## Rattus norvegicus Cbr1l3 (Carbonyl reductase (NADPH)) [A0A0G2JSW9]

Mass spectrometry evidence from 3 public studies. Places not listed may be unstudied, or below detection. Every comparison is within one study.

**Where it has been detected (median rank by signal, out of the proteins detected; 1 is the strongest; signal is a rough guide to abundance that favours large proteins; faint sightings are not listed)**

  bone marrow mesenchymal stromal cells; rank 1200 of 7300 (1 study)
  cerebellar white matter; rank 1400 of 4900 (1 study)
  kidney tubules; rank 2000 of 5900 (1 study)
  cerebellum molecular layer; rank 2300 of 5100 (1 study)
  glomerulus; rank 2600 of 6200 (1 study)